# Cricetulus griseus Mettl7a – Methyltransferase like 7A

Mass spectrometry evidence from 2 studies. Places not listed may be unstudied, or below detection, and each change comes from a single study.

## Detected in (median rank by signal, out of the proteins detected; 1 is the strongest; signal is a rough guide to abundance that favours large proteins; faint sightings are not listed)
- CHO-K1GS cells: no. 3200 of 4700 (1 study)
- CHO-K1 cells: no. 3800 of 5500 (1 study)

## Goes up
- stationary phase (168 h) vs exponential growth phase (96 h) [non-antibody-producing CHO-K1GS cells grown in shake-flask culture]: 1.7× (n=4)